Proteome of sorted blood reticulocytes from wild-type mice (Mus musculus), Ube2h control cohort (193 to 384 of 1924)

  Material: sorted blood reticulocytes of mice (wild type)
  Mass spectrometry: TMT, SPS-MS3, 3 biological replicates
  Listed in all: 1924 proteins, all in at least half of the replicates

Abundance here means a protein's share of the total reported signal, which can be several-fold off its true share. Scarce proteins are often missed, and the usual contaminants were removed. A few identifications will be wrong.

Eps15: 1300 ppm; Usp15: 1200 ppm; Vdac2: 1200 ppm; G6pdx: 1200 ppm; Gart: 1200 ppm; Xpnpep1: 1200 ppm; Add2: 1200 ppm; Stmn1: 1200 ppm; Eef1b: 1200 ppm; Psma1: 1200 ppm; Prdx1: 1200 ppm; Eif4b: 1200 ppm; Hsph1: 1200 ppm; Capn1: 1200 ppm; Ahsp: 1200 ppm; Abcf1: 1200 ppm; Gsto1: 1200 ppm; Ywhaq: 1200 ppm; Eif3i: 1200 ppm; Blvra: 1200 ppm; Stom: 1200 ppm; Rars1: 1200 ppm; Pcbp2: 1200 ppm; Rps23: 1200 ppm; Rangap1: 1200 ppm; Pdcd6ip: 1200 ppm; Psmd2: 1100 ppm; Rnf123: 1100 ppm; Ddb1: 1100 ppm.
Cpox: 1100 ppm; Slc3a2: 1100 ppm; Rpl11: 1100 ppm; Adk: 1100 ppm; Cdv3: 1100 ppm; Cfl1: 1100 ppm; Cand1: 1100 ppm; Ube2l6: 1100 ppm; Ak2: 1100 ppm; Ddx3x: 1100 ppm; Park7: 1100 ppm; Rps7: 1100 ppm; Psmb5: 1100 ppm; Psmd13: 1100 ppm; Pdia3: 1100 ppm; Snca: 1100 ppm; Psmc2: 1100 ppm; Chordc1: 1100 ppm; Ago2: 1100 ppm; Dlst: 1100 ppm; Prep: 1100 ppm; Aldh1a7: 1100 ppm; Psmd12: 1100 ppm; Adsl: 1100 ppm; Eif3d: 1100 ppm; Bsg: 1100 ppm; Dnm2: 1100 ppm; Txn: 1100 ppm; Pnp2: 1100 ppm.
Rpl35a: 1100 ppm; Snx3: 1100 ppm; Gapvd1: 1100 ppm; Immt: 1100 ppm; Rps16: 1100 ppm; Sptbn2: 1100 ppm; P4hb: 1100 ppm; Shmt2: 1100 ppm; Rrm1: 1000 ppm; Nap1l1: 1000 ppm; Naa15: 1000 ppm; Gm20390: 1000 ppm; Aldh1a1: 1000 ppm; Gstp1: 1000 ppm; Cars1: 1000 ppm; Psma6: 1000 ppm; Xpo1: 1000 ppm; Cmpk1: 1000 ppm; Atp5f1b: 1000 ppm; Pgd: 1000 ppm; Ruvbl2: 1000 ppm; Rps20: 1000 ppm; Actr3: 1000 ppm; Mbnl1: 990 ppm; Tubb3: 990 ppm; Gtpbp1: 980 ppm; Rpl9: 980 ppm; Dmtn: 980 ppm; Abce1: 970 ppm.
Got2: 970 ppm; Eno1: 960 ppm; Dnajb1: 950 ppm; Itsn1: 950 ppm; Steap3: 930 ppm; Tars1: 930 ppm; Txnl1: 930 ppm; Pacsin2: 930 ppm; Rpl17: 930 ppm; Aldh9a1: 920 ppm; Rpl26: 920 ppm; Myh9: 920 ppm; Pcbp1: 920 ppm; Psmd6: 910 ppm; Rpl14: 910 ppm; Uqcrc2: 910 ppm; Eif2ak1: 910 ppm; Psmd9: 910 ppm; Slc25a3: 900 ppm; Cbr1: 900 ppm; Btf3: 900 ppm; Ran: 890 ppm; Hsp90ab1: 890 ppm; Prdx6: 890 ppm; Rpl37a: 890 ppm; Psmc6: 890 ppm; Serinc3: 880 ppm; Nhlrc2: 880 ppm; Ppp2r1a: 880 ppm.
Eif2s3y: 880 ppm; Rpl10: 870 ppm; Pfn1: 870 ppm; Mars1: 870 ppm; Mthfd1l: 870 ppm; Psmd14: 870 ppm; Lta4h: 870 ppm; Psmc3: 870 ppm; Naca: 870 ppm; Adh5: 860 ppm; Aimp1: 860 ppm; Cmas: 860 ppm; Aqp1: 860 ppm; Isg15: 850 ppm; Ogt: 850 ppm; Hk1: 850 ppm; Wnk1: 840 ppm; Eif3f: 840 ppm; Mdh2: 840 ppm; Banf1: 840 ppm; Npepps: 830 ppm; Phgdh: 830 ppm; Gclm: 830 ppm; Lap3: 830 ppm; Slc25a5: 830 ppm; Etf1: 820 ppm; Prkaa1: 810 ppm; Nmral1: 810 ppm; Paics: 810 ppm.
Ppp6c: 810 ppm; Aco1: 810 ppm; Tmod1: 810 ppm; Rpl34: 810 ppm; Gclc: 810 ppm; Psmd7: 800 ppm; Fkbp3: 800 ppm; Purb: 800 ppm; Rpl21: 800 ppm; Vdac3: 800 ppm; Mdh1: 800 ppm; Hspa9: 800 ppm; Canx: 800 ppm; Eif3g: 790 ppm; Pgk1: 790 ppm; Psmf1: 790 ppm; Rps5: 790 ppm; Hnrnpk: 790 ppm; Rpl32: 780 ppm; Ppm1b: 780 ppm; Pafah1b1: 780 ppm; Hadha: 760 ppm; Psmb7: 760 ppm; Prmt5: 760 ppm; Sars: 760 ppm; Ube2h: 760 ppm; Psmd8: 760 ppm; Dtymk: 750 ppm; Nt5c2: 750 ppm.
Cul1: 750 ppm; Rpl27a: 740 ppm; Urod: 740 ppm; Rpl23: 740 ppm; Pmm2: 740 ppm; Yod1: 740 ppm; Blmh: 740 ppm; Rps15a: 740 ppm; Idh3a: 730 ppm; Clic1: 730 ppm; Uros: 730 ppm; Rhoa: 730 ppm; Dpp3: 720 ppm; Actb: 720 ppm; Ehd1: 720 ppm; Rpl18: 720 ppm; Fn3krp: 720 ppm; Arpc2: 720 ppm.